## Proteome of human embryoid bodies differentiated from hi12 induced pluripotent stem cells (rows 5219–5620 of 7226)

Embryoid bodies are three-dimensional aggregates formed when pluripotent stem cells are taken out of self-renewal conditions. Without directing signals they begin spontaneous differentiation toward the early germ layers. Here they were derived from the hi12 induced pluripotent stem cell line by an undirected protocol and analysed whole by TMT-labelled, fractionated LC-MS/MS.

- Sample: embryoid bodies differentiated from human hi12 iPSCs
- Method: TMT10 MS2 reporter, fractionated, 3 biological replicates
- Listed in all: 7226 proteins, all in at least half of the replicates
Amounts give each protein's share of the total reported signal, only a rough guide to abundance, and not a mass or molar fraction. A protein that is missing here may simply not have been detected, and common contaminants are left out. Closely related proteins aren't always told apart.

rank,symbol,description,abundance (ppm)
5219,DDX12P,Putative ATP-dependent DNA helicase DDX12,28
5220,SARDH,"Sarcosine dehydrogenase, mitochondrial",28
5221,ZNF8,Zinc finger protein 8,28
5222,GXYLT1,Glucoside xylosyltransferase 1,28
5223,UBR3,E3 ubiquitin-protein ligase UBR3,28
5224,SPA17,Sperm surface protein Sp17,28
5225,ZFAND1,AN1-type zinc finger protein 1,28
5226,SEZ6L2,Seizure 6-like protein 2,28
5227,ZBTB2,Zinc finger and BTB domain-containing protein 2,28
5228,PLEKHG4B,Pleckstrin homology domain-containing family G member 4B,28
5229,DHRS1,Dehydrogenase/reductase SDR family member 1,28
5230,BBX,HMG box transcription factor BBX,28
5231,ATG2B,Autophagy-related protein 2 homolog B,28
5232,ITPRIP,"Inositol 1,4,5-trisphosphate receptor-interacting protein",28
5233,LRP8,Low-density lipoprotein receptor-related protein 8,28
5234,CD74,HLA class II histocompatibility antigen gamma chain,28
5235,KDM4B,Lysine-specific demethylase 4B,28
5236,NSUN4,5-cytosine rRNA methyltransferase NSUN4,28
5237,EGLN1,Egl nine homolog 1,28
5238,RAD51,DNA repair protein RAD51 homolog 1,28
5239,GTF2A1,Transcription initiation factor IIA subunit 1,28
5240,CAMKV,CaM kinase-like vesicle-associated protein,28
5241,RHBDD3,Rhomboid domain-containing protein 3,28
5242,BBS2,BBSome complex member BBS2,28
5243,PLPP3,Phospholipid phosphatase 3,28
5244,SH3RF1,E3 ubiquitin-protein ligase SH3RF1,28
5245,C1GALT1,Glycoprotein-N-acetylgalactosamine 3-beta-galactosyltransferase 1,28
5246,PSMG4,Proteasome assembly chaperone 4,28
5247,ZC3HAV1L,Zinc finger CCCH-type antiviral protein 1-like,28
5248,ASAP3,"Arf-GAP with SH3 domain, ANK repeat and PH domain-containing protein 3",28
5249,NDUFS5,NADH dehydrogenase [ubiquinone] iron-sulfur protein 5,28
5250,DDX59,Probable ATP-dependent RNA helicase DDX59,28
5251,GK/GK3,Glycerol kinase,28
5252,TUBA4A,Tubulin alpha-4A chain,28
5253,TANC2,Protein TANC2,28
5254,HDDC3,"Guanosine-3',5'-bis(diphosphate) 3'-pyrophosphohydrolase MESH1",28
5255,FTH1,Ferritin heavy chain,28
5256,CERS2,Ceramide synthase 2,28
5257,SHF,Src homology 2 domain containing F,28
5258,CRIP1,Cysteine-rich protein 1,28
5259,HIBADH,"3-hydroxyisobutyrate dehydrogenase, mitochondrial",28
5260,MRPL10,Large ribosomal subunit protein uL10m,28
5261,PSMC3IP,Homologous-pairing protein 2 homolog,28
5262,BCAT2,"Branched-chain-amino-acid aminotransferase, mitochondrial",28
5263,DOHH,Deoxyhypusine hydroxylase,27
5264,ENY2,Transcription and mRNA export factor ENY2,27
5265,UGGT2,UDP-glucose:glycoprotein glucosyltransferase 2,27
5266,SLC25A20,Mitochondrial carnitine/acylcarnitine carrier protein,27
5267,USP33,Ubiquitin carboxyl-terminal hydrolase 33,27
5268,REXO1,RNA exonuclease 1 homolog,27
5269,GGPS1,Geranylgeranyl pyrophosphate synthase,27
5270,HMG20B,SWI/SNF-related matrix-associated actin-dependent regulator of chromatin subfamily E member 1-related,27
5271,CENPU,Centromere protein U,27
5272,TEPSIN,AP-4 complex accessory subunit Tepsin,27
5273,ALG5,Dolichyl-phosphate beta-glucosyltransferase,27
5274,SOAT1,Sterol O-acyltransferase 1,27
5275,PRDM15,PR domain zinc finger protein 15,27
5276,MTO1,"5-taurinomethyluridine-[tRNA] synthase subunit MTO1, mitochondrial",27
5277,PHF20L1,PHD finger protein 20-like protein 1,27
5278,CCDC127,Coiled-coil domain-containing protein 127,27
5279,RABL3,Rab-like protein 3,27
5280,SSR1,Translocon-associated protein subunit alpha,27
5281,KCTD1,BTB/POZ domain-containing protein KCTD1,27
5282,ZSCAN10,Zinc finger and SCAN domain-containing protein 10,27
5283,CCDC77,Coiled-coil domain-containing protein 77,27
5284,TRAPPC2L,Trafficking protein particle complex subunit 2-like protein,27
5285,HPCAL1/HPCA,Hippocalcin-like protein 1,27
5286,MSL1,Male-specific lethal 1 homolog,27
5287,FANCA,Fanconi anemia group A protein,27
5288,NAA20,N-alpha-acetyltransferase 20,27
5289,POLR2K,"DNA-directed RNA polymerases I, II, and III subunit RPABC4",27
5290,SRXN1,Sulfiredoxin-1,27
5291,TFE3,Transcription factor E3,27
5292,TMEM131,Transmembrane protein 131,27
5293,MRPS18B,Small ribosomal subunit protein mS40,27
5294,ITSN2,Intersectin-2,27
5295,FLVCR1,Choline/ethanolamine transporter FLVCR1,27
5296,ATAD5,ATPase family AAA domain-containing protein 5,27
5297,GAB1,GRB2-associated-binding protein 1,27
5298,DKK1,Dickkopf-related protein 1,27
5299,EMC7,Endoplasmic reticulum membrane protein complex subunit 7,27
5300,FADS3,Fatty acid desaturase 3,27
5301,MRPL22,Large ribosomal subunit protein uL22m,27
5302,ISCA1,"Iron-sulfur cluster assembly 1 homolog, mitochondrial",27
5303,PTGFRN,Prostaglandin F2 receptor negative regulator,27
5304,MAFG,Transcription factor MafG,27
5305,SCAPER,S phase cyclin A-associated protein in the endoplasmic reticulum,27
5306,TRAPPC6A,Trafficking protein particle complex subunit 6A,27
5307,ELOF1,Transcription elongation factor 1 homolog,26
5308,ATXN3,Ataxin-3,26
5309,TNFRSF12A,Tumor necrosis factor receptor superfamily member 12A,26
5310,STXBP6,Syntaxin-binding protein 6,26
5311,TRIM22,E3 ubiquitin-protein ligase TRIM22,26
5312,MPZL1,Myelin protein zero-like protein 1,26
5313,NFKBIE,NF-kappa-B inhibitor epsilon,26
5314,CCNYL1,Cyclin-Y-like protein 1,26
5315,NR2C2,Nuclear receptor subfamily 2 group C member 2,26
5316,BOD1,Biorientation of chromosomes in cell division protein 1,26
5317,RAPGEF1,Rap guanine nucleotide exchange factor 1,26
5318,BRIP1,Fanconi anemia group J protein,26
5319,CHCHD6,MICOS complex subunit MIC25,26
5320,RNF123,E3 ubiquitin-protein ligase RNF123,26
5321,MAU2,MAU2 chromatid cohesion factor homolog,26
5322,NDUFB8,"NADH dehydrogenase [ubiquinone] 1 beta subcomplex subunit 8, mitochondrial",26
5323,RER1,Protein RER1,26
5324,ZNF385A,Zinc finger protein 385A,26
5325,CD58,Lymphocyte function-associated antigen 3,26
5326,MRFAP1,MORF4 family-associated protein 1,26
5327,THAP12,52 kDa repressor of the inhibitor of the protein kinase,26
5328,MTX3,Metaxin-3,26
5329,ACBD7,Acyl-CoA-binding domain-containing protein 7,26
5330,PHLDA1,Pleckstrin homology-like domain family A member 1,26
5331,UXT,Protein UXT,26
5332,NHSL3,NHS-like protein 3,26
5333,SNAPIN,SNARE-associated protein Snapin,26
5334,XYLT1,Xylosyltransferase 1,26
5335,PPP3CB,Serine/threonine-protein phosphatase 2B catalytic subunit beta isoform,26
5336,CIR1,Corepressor interacting with RBPJ 1,26
5337,RAB11FIP5,Rab11 family-interacting protein 5,26
5338,MBLAC2,Acyl-coenzyme A thioesterase MBLAC2,26
5339,ANGPTL2,Angiopoietin-related protein 2,26
5340,SFXN2,Sideroflexin-2,26
5341,USP13,Ubiquitin carboxyl-terminal hydrolase 13,26
5342,GLT8D1,Glycosyltransferase 8 domain-containing protein 1,26
5343,LMBRD2,G-protein coupled receptor-associated protein LMBRD2,26
5344,ZNF592,Zinc finger protein 592,26
5345,MON1B,Vacuolar fusion protein MON1 homolog B,26
5346,SLC25A29,Mitochondrial basic amino acids transporter,26
5347,EPHB2,Ephrin type-B receptor 2,26
5348,VRTN,Vertnin,26
5349,KIF3C,Kinesin-like protein KIF3C,26
5350,CIAO2A,Cytosolic iron-sulfur assembly component 2A,26
5351,OLFML3,Olfactomedin-like protein 3,26
5352,SLIT2,Slit homolog 2 protein,26
5353,COG2,Conserved oligomeric Golgi complex subunit 2,26
5354,CEP44,Centrosomal protein of 44 kDa,26
5355,RETREG3,Reticulophagy regulator 3,26
5356,TDRP,Testis development-related protein,26
5357,TANK,TRAF family member-associated NF-kappa-B activator,26
5358,TBC1D24,TBC1 domain family member 24,26
5359,CCDC8,Coiled-coil domain-containing protein 8,26
5360,BCKDK,Branched-chain alpha-ketoacid dehydrogenase kinase,26
5361,SHPRH,E3 ubiquitin-protein ligase SHPRH,25
5362,DYNC2I1,Cytoplasmic dynein 2 intermediate chain 1,25
5363,BRK1,Protein BRICK1,25
5364,WDR91,WD repeat-containing protein 91,25
5365,ACADSB,"Short/branched chain specific acyl-CoA dehydrogenase, mitochondrial",25
5366,RHOT1,Mitochondrial Rho GTPase 1,25
5367,NUDT16,U8 snoRNA-decapping enzyme,25
5368,TATDN3,Deoxyribonuclease TATDN3,25
5369,CCDC85B,Coiled-coil domain-containing protein 85B,25
5370,ICAM5,Intercellular adhesion molecule 5,25
5371,SEC24A,Protein transport protein Sec24A,25
5372,XPNPEP3,Xaa-Pro aminopeptidase 3,25
5373,TBPL1,TATA box-binding protein-like 1,25
5374,FAM210A,Protein FAM210A,25
5375,BLOC1S5,Biogenesis of lysosome-related organelles complex 1 subunit 5,25
5376,TPPP3,Tubulin polymerization-promoting protein family member 3,25
5377,RPAP1,RNA polymerase II-associated protein 1,25
5378,CRISPLD1,Cysteine-rich secretory protein LCCL domain-containing 1,25
5379,WASHC3,WASH complex subunit 3,25
5380,SIRT3,"NAD-dependent protein deacetylase sirtuin-3, mitochondrial",25
5381,LAMTOR1,Ragulator complex protein LAMTOR1,25
5382,FAHD2A/FAHD2B,"Oxaloacetate tautomerase FAHD2A, mitochondrial",25
5383,CHM,Rab proteins geranylgeranyltransferase component A 1,25
5384,EPS8,Epidermal growth factor receptor kinase substrate 8,25
5385,IL6ST,Interleukin-6 receptor subunit beta,25
5386,FGFR1OP2,FGFR1 oncogene partner 2,25
5387,MARCHF5,E3 ubiquitin-protein ligase MARCHF5,25
5388,CISD1,CDGSH iron-sulfur domain-containing protein 1,25
5389,VPS50,Syndetin,25
5390,MLLT3,Protein AF-9,25
5391,YIPF6,Protein YIPF6,25
5392,MRPL51,Large ribosomal subunit protein mL51,25
5393,TIMM23/TIMM23B,Mitochondrial import inner membrane translocase subunit Tim23,25
5394,UVRAG,UV radiation resistance-associated gene protein,25
5395,ZRSR2/ZRSR2P1,U2 small nuclear ribonucleoprotein auxiliary factor 35 kDa subunit-related protein 2,25
5396,BBS7,BBSome complex member BBS7,25
5397,ARHGAP31,Rho GTPase-activating protein 31,25
5398,RAB25,Ras-related protein Rab-25,25
5399,EYA3,Protein phosphatase EYA3,25
5400,PNMA8A,Paraneoplastic antigen-like protein 8A,25
5401,HSPB8,Heat shock protein beta-8,25
5402,CERK,Ceramide kinase,25
5403,THG1L,Probable tRNA(His) guanylyltransferase,25
5404,COQ5,"2-methoxy-6-polyprenyl-1,4-benzoquinol methylase, mitochondrial",25
5405,CRAT,Carnitine O-acetyltransferase,25
5406,CEP162,Centrosomal protein of 162 kDa,25
5407,CAMLG,Guided entry of tail-anchored proteins factor CAMLG,25
5408,KCT2,Keratinocyte-associated transmembrane protein 2,25
5409,RIPOR1,Rho family-interacting cell polarization regulator 1,25
5410,CACNA2D1,Voltage-dependent calcium channel subunit alpha-2/delta-1,25
5411,CTSL,Procathepsin L,25
5412,NGFR,Tumor necrosis factor receptor superfamily member 16,25
5413,NOC4L,Nucleolar complex protein 4 homolog,25
5414,CTU2,Cytoplasmic tRNA 2-thiolation protein 2,25
5415,SLC27A1,Long-chain fatty acid transport protein 1,25
5416,SPR,Sepiapterin reductase,24
5417,ATG2A,Autophagy-related protein 2 homolog A,24
5418,TUSC3,Dolichyl-diphosphooligosaccharide--protein glycosyltransferase subunit TUSC3,24
5419,DECR2,"Peroxisomal 2,4-dienoyl-CoA reductase [(3E)-enoyl-CoA-producing]",24
5420,ZNF346,Zinc finger protein 346,24
5421,PSTPIP2,Proline-serine-threonine phosphatase-interacting protein 2,24
5422,EED,Polycomb protein EED,24
5423,PTDSS2,Phosphatidylserine synthase 2,24
5424,MTERF4,"Transcription termination factor 4, mitochondrial",24
5425,ARPP19,cAMP-regulated phosphoprotein 19,24
5426,CNTLN,Centlein,24
5427,ADAT3,Probable inactive tRNA-specific adenosine deaminase-like protein 3,24
5428,TMEM38B,Trimeric intracellular cation channel type B,24
5429,COPS8,COP9 signalosome complex subunit 8,24
5430,CPAP,Centrosomal P4.1-associated protein,24
5431,DIP2C,Disco-interacting protein 2 homolog C,24
5432,UBL4A,Ubiquitin-like protein 4A,24
5433,MOCS2,Molybdopterin synthase catalytic subunit,24
5434,ARL2BP,ADP-ribosylation factor-like protein 2-binding protein,24
5435,PRR11,Proline-rich protein 11,24
5436,NUDT2,Bis(5'-nucleosyl)-tetraphosphatase [asymmetrical],24
5437,JADE3,Protein Jade-3,24
5438,PHF2,Lysine-specific demethylase PHF2,24
5439,MTRR,Methionine synthase reductase,24
5440,DPH2,2-(3-amino-3-carboxypropyl)histidine synthase subunit 2,24
5441,MVB12B,Multivesicular body subunit 12B,24
5442,KALRN,Kalirin,24
5443,CAAP1,Caspase activity and apoptosis inhibitor 1,24
5444,RICTOR,Rapamycin-insensitive companion of mTOR,24
5445,PIGQ,Phosphatidylinositol N-acetylglucosaminyltransferase subunit Q,24
5446,RAB39B,Ras-related protein Rab-39B,24
5447,SNIP1,Smad nuclear-interacting protein 1,24
5448,PCTP,Phosphatidylcholine transfer protein,24
5449,DHRS11,Dehydrogenase/reductase SDR family member 11,24
5450,LZTS2,Leucine zipper putative tumor suppressor 2,24
5451,ITGA2,Integrin alpha-2,24
5452,ATXN7L3B,Ataxin-7-like protein 3B,24
5453,MROH1,Maestro heat-like repeat-containing protein family member 1,24
5454,IGSF8,Immunoglobulin superfamily member 8,24
5455,CAPN7,Calpain-7,24
5456,RMC1,Regulator of MON1-CCZ1 complex,24
5457,TGIF1,Homeobox protein TGIF1,24
5458,ERF,ETS domain-containing transcription factor ERF,24
5459,BRMS1,Breast cancer metastasis-suppressor 1,24
5460,SETD7,Histone-lysine N-methyltransferase SETD7,24
5461,CADM4,Cell adhesion molecule 4,24
5462,RNF7,RING-box protein 2,24
5463,PCYOX1L,Prenylcysteine oxidase 1-like,24
5464,RBMS2,"RNA-binding motif, single-stranded-interacting protein 2",24
5465,RRP36,Ribosomal RNA processing protein 36 homolog,24
5466,MAPK8,Mitogen-activated protein kinase 8,24
5467,CDS2,Phosphatidate cytidylyltransferase 2,24
5468,NUDT3,Diphosphoinositol polyphosphate phosphohydrolase 1,24
5469,GSE1,Genetic suppressor element 1,24
5470,PRMT7,Protein arginine N-methyltransferase 7,24
5471,IFT88,Intraflagellar transport protein 88 homolog,23
5472,ITPK1,Inositol-tetrakisphosphate 1-kinase,23
5473,SLC39A14,Metal cation symporter ZIP14,23
5474,AGPAT4,1-acyl-sn-glycerol-3-phosphate acyltransferase delta,23
5475,TYW1B/TYW1,S-adenosyl-L-methionine-dependent tRNA 4-demethylwyosine synthase TYW1B,23
5476,FBXO5,F-box only protein 5,23
5477,ZER1,Protein zer-1 homolog,23
5478,SCARA3,Scavenger receptor class A member 3,23
5479,MSL2,E3 ubiquitin-protein ligase MSL2,23
5480,DTWD1,tRNA-uridine aminocarboxypropyltransferase 1,23
5481,FAH,Fumarylacetoacetase,23
5482,POLR1F,DNA-directed RNA polymerase I subunit RPA43,23
5483,IFRD1,Interferon-related developmental regulator 1,23
5484,DCBLD2,"Discoidin, CUB and LCCL domain-containing protein 2",23
5485,CHCHD4,Mitochondrial intermembrane space import and assembly protein 40,23
5486,CHMP3,Charged multivesicular body protein 3,23
5487,SEL1L,Protein sel-1 homolog 1,23
5488,CUEDC2,CUE domain-containing protein 2,23
5489,CTBS,Di-N-acetylchitobiase,23
5490,LRCH4,Leucine-rich repeat and calponin homology domain-containing protein 4,23
5491,HS2ST1,Heparan sulfate 2-O-sulfotransferase 1,23
5492,PHKG2,"Phosphorylase b kinase gamma catalytic chain, liver/testis isoform",23
5493,ID3,DNA-binding protein inhibitor ID-3,23
5494,TSEN34,tRNA-splicing endonuclease subunit Sen34,23
5495,UXS1,UDP-glucuronic acid decarboxylase 1,23
5496,TAF5,Transcription initiation factor TFIID subunit 5,23
5497,RFX1,MHC class II regulatory factor RFX1,23
5498,ZFYVE26,Zinc finger FYVE domain-containing protein 26,23
5499,VAMP4,Vesicle-associated membrane protein 4,23
5500,NCOA3,Nuclear receptor coactivator 3,23
5501,PRXL2B,Prostamide/prostaglandin F synthase,23
5502,KBTBD8,Kelch repeat and BTB domain-containing protein 8,23
5503,TMED5,Transmembrane emp24 domain-containing protein 5,23
5504,DTX3,Probable E3 ubiquitin-protein ligase DTX3,23
5505,AKT1S1,Proline-rich AKT1 substrate 1,23
5506,MED31,Mediator of RNA polymerase II transcription subunit 31,23
5507,CAMKK1,Calcium/calmodulin-dependent protein kinase kinase 1,23
5508,ICAM1,Intercellular adhesion molecule 1,23
5509,MCM10,Protein MCM10 homolog,23
5510,C2CD2,C2 domain-containing protein 2,23
5511,TFDP2,Transcription factor Dp-2,23
5512,SDC4,Syndecan-4,23
5513,RPAP2,Putative RNA polymerase II subunit B1 CTD phosphatase RPAP2,23
5514,FGFR1,Fibroblast growth factor receptor 1,23
5515,ZFAND3,AN1-type zinc finger protein 3,23
5516,RAB4A,Ras-related protein Rab-4A,23
5517,ATP6V0C,V-type proton ATPase 16 kDa proteolipid subunit c,23
5518,PTOV1,Prostate tumor-overexpressed gene 1 protein,23
5519,DMTF1,Cyclin-D-binding Myb-like transcription factor 1,23
5520,LDLRAP1,Low density lipoprotein receptor adapter protein 1,23
5521,SLC7A8,Large neutral amino acids transporter small subunit 2,23
5522,DYNLRB1/DYNLRB2,Dynein light chain roadblock-type 1,23
5523,NBEAL2,Neurobeachin-like protein 2,23
5524,BRCA2,Breast cancer type 2 susceptibility protein,23
5525,CLMP,CXADR-like membrane protein,23
5526,SPATS2,Spermatogenesis-associated serine-rich protein 2,23
5527,PCBD2,Pterin-4-alpha-carbinolamine dehydratase 2,23
5528,TRUB2,"Pseudouridylate synthase TRUB2, mitochondrial",23
5529,SDCCAG8,Serologically defined colon cancer antigen 8,23
5530,BCAS3,BCAS3 microtubule associated cell migration factor,23
5531,SNURF,SNRPN upstream reading frame protein,22
5532,MICOS10,MICOS complex subunit MIC10,22
5533,AMMECR1,Nuclear protein AMMECR1,22
5534,PALD1,Paladin,22
5535,VMA21,Vacuolar ATPase assembly integral membrane protein VMA21,22
5536,RLIG1,RNA ligase 1,22
5537,PHLDA3,Pleckstrin homology-like domain family A member 3,22
5538,KLHL7,Kelch-like protein 7,22
5539,CERS1,Ceramide synthase 1,22
5540,PIPSL,Putative PIP5K1A and PSMD4-like protein,22
5541,SEL1L3,Protein sel-1 homolog 3,22
5542,INTS14,Integrator complex subunit 14,22
5543,VKORC1,Vitamin K epoxide reductase complex subunit 1,22
5544,ERMP1,Endoplasmic reticulum metallopeptidase 1,22
5545,GALK2,N-acetylgalactosamine kinase,22
5546,RAB2B,Ras-related protein Rab-2B,22
5547,ACSF2,"Medium-chain acyl-CoA ligase ACSF2, mitochondrial",22
5548,SIK3,Serine/threonine-protein kinase SIK3,22
5549,DNA2,DNA replication ATP-dependent helicase/nuclease DNA2,22
5550,FREM2,FRAS1-related extracellular matrix protein 2,22
5551,ARHGAP22,Rho GTPase-activating protein 22,22
5552,MT1E,Metallothionein-1E,22
5553,SSH3,Protein phosphatase Slingshot homolog 3,22
5554,PDK3,"[Pyruvate dehydrogenase (acetyl-transferring)] kinase isozyme 3, mitochondrial",22
5555,ERVK3-1,Endogenous retrovirus group K3 member 1,22
5556,WDR24,GATOR2 complex protein WDR24,22
5557,GDPD1,Lysophospholipase D GDPD1,22
5558,JPH1,Junctophilin-1,22
5559,TRIM5,Tripartite motif-containing protein 5,22
5560,BCL2L13,Bcl-2-like protein 13,22
5561,APOOL,MICOS complex subunit MIC27,22
5562,ZBTB11,Zinc finger and BTB domain-containing protein 11,22
5563,RNF185,E3 ubiquitin-protein ligase RNF185,22
5564,TMUB1,Transmembrane and ubiquitin-like domain-containing protein 1,22
5565,NFRKB,Nuclear factor related to kappa-B-binding protein,22
5566,METTL15,12S rRNA N(4)-cytidine methyltransferase METTL15,22
5567,DNAJC25,DnaJ homolog subfamily C member 25,22
5568,PTER,N-acetyltaurine hydrolase,22
5569,ABL2,Tyrosine-protein kinase ABL2,22
5570,PDE6D,"Retinal rod rhodopsin-sensitive cGMP 3',5'-cyclic phosphodiesterase subunit delta",22
5571,CERCAM,Inactive glycosyltransferase 25 family member 3,22
5572,TRADD,Tumor necrosis factor receptor type 1-associated DEATH domain protein,22
5573,RWDD4,RWD domain-containing protein 4,22
5574,NSMCE1,Non-structural maintenance of chromosomes element 1 homolog,22
5575,TP53,Cellular tumor antigen p53,22
5576,TOR1B,Torsin-1B,22
5577,RGS10,Regulator of G-protein signaling 10,22
5578,ABCC4,ATP-binding cassette sub-family C member 4,22
5579,GCAT,"2-amino-3-ketobutyrate coenzyme A ligase, mitochondrial",22
5580,NTHL1,Endonuclease III-like protein 1,22
5581,IFT25,Intraflagellar transport protein 25 homolog,22
5582,CLEC16A,Protein CLEC16A,22
5583,CDA,Cytidine deaminase,22
5584,KDM4A,Lysine-specific demethylase 4A,22
5585,AFTPH,Aftiphilin,22
5586,IMPACT,Protein IMPACT,22
5587,CASP8AP2,CASP8-associated protein 2,22
5588,COP1,E3 ubiquitin-protein ligase COP1,22
5589,NEURL4,Neuralized-like protein 4,22
5590,TMCO1,Calcium load-activated calcium channel,22
5591,EDRF1,Erythroid differentiation-related factor 1,22
5592,ANGEL2,Protein angel homolog 2,22
5593,C3orf38,Uncharacterized protein C3orf38,22
5594,DGKZ,Diacylglycerol kinase zeta,22
5595,ALAD,Delta-aminolevulinic acid dehydratase,22
5596,PYCARD,Apoptosis-associated speck-like protein containing a CARD,22
5597,B3GALT6,"Beta-1,3-galactosyltransferase 6",22
5598,PITPNM1,Membrane-associated phosphatidylinositol transfer protein 1,22
5599,GPN3,GPN-loop GTPase 3,22
5600,NOA1,Nitric oxide-associated protein 1,22
5601,SGTB,Small glutamine-rich tetratricopeptide repeat-containing protein beta,21
5602,LIMS2,LIM and senescent cell antigen-like-containing domain protein 2,21
5603,PLCB4,"1-phosphatidylinositol 4,5-bisphosphate phosphodiesterase beta-4",21
5604,RABAC1,Prenylated Rab acceptor protein 1,21
5605,RBBP9,Serine hydrolase RBBP9,21
5606,ZFX,Zinc finger X-chromosomal protein,21
5607,BSCL2,Seipin,21
5608,MTMR12,Myotubularin-related protein 12,21
5609,ZDHHC5,Palmitoyltransferase ZDHHC5,21
5610,COX15,Heme A synthase COX15,21
5611,NEK4,Serine/threonine-protein kinase Nek4,21
5612,CCDC97,Coiled-coil domain-containing protein 97,21
5613,TGFBR2,TGF-beta receptor type-2,21
5614,ZNF22,Zinc finger protein 22,21
5615,LPIN1,Phosphatidate phosphatase LPIN1,21
5616,SAV1,Protein salvador homolog 1,21
5617,CROT,Peroxisomal carnitine O-octanoyltransferase,21
5618,ABI1,Abl interactor 1,21
5619,PTGR2,Prostaglandin reductase 2,21
5620,SUMF1,Formylglycine-generating enzyme,21